**DCTN6 Dynactin subunit 6 in Bos taurus**

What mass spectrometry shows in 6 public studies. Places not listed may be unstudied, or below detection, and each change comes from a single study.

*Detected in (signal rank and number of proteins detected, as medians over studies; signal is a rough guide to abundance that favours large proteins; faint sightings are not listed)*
• myoblasts  no. 680 of 4800 (1 study)
• soft palate epithelial cells (Bos taurus with Foot-and-mouth disease virus)  no. 960 of 2400 (1 study)
• sperm  no. 1400 of 2500 (1 study)
• MDBK cells  no. 1700 of 3100 (1 study)
• MDBK cells (Bos taurus with Caprine alphaherpesvirus 1)  no. 1800 of 3100 (1 study)
• anterior pituitary  no. 2500 of 3800 (1 study)
• kidney  no. 3300 of 5200 (1 study)